Title: Macaca fascicularis LMAN2 Lectin, mannose binding 2

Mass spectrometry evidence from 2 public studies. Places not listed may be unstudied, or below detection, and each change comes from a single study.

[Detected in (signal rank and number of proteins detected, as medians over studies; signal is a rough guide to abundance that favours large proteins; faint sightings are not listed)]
- liver: #1400 of 4300 (1 study)
- spinal cord: #2500 of 5200 (1 study)
- cerebral cortex: #2700 of 5300 (1 study)